## sbnB, N-((2S)-2-amino-2-carboxyethyl)-L-glutamate dehydrogenase, Staphylococcus aureus

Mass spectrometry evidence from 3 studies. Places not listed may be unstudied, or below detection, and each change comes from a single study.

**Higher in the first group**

- crizotinib (0.5x MIC, 1 h) vs untreated — S. aureus Newman cultured in TSB — 2.1× (n=3)
- monensin-resistant mutant 2 vs susceptible parent strain — Staphylococcus aureus USA300 JE2 strains grown in Mueller-Hinton broth — 3× (n=2)
- monensin-resistant mutant 4 vs susceptible parent strain — Staphylococcus aureus USA300 JE2 strains grown in Mueller-Hinton broth — 4.7× (n=2)

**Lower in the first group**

- A549 cell infection environment vs TSB medium — ciprofloxacin-sensitive Staphylococcus aureus (strain NCTC 8325 background) — 2.7× (n=3)
- ciprofloxacin-resistant vs ciprofloxacin-sensitive strain, both in TSB medium — ciprofloxacin-resistant Staphylococcus aureus (strain NCTC 8325 background) vs ciprofloxacin-sensitive Staphylococcus aureus (strain NCTC 8325 background) — 4.4× (n=3)